# ST 28:1;O;S

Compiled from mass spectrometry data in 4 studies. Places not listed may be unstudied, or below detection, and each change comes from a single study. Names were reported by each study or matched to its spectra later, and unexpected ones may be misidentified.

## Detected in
- liver (Mus musculus); 2 studies
- blood plasma (Homo sapiens); 1 study
- liver tumor (Mus musculus); 1 study

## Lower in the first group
- lauric acid-rich diet vs normal chow, both with vehicle, in plasma of female mice with experimental autoimmune encephalomyelitis: 9.4× (n=9)
- SART1 knockout liver tumors vs wild type liver, at 18 months, in liver tumors of male Alb-Cre mice aged 18 months vs livers of male Alb-Cre mice aged 18 months: 3.1× (n=3)